ETP1, RING finger protein ETP1 in Saccharomyces cerevisiae

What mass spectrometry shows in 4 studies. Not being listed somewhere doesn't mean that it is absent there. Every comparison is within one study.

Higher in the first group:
2 h glycerol at 37°C vs glucose, wild type, in Saccharomyces cerevisiae BY4741 cells: 1.6× (n=4)

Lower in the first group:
2 h recovery vs YPE growth, wild type, in Saccharomyces cerevisiae cells: 1.6× (n=3)
desiccated and rehydrated soluble fraction vs total lysate, in clarified lysate of Saccharomyces cerevisiae BY4742 cells from log-phase culture: 1.8× (n=3)
oleate vs glucose as carbon source, in whole cells of Saccharomyces cerevisiae strain BY4741: 1.8× (n=4)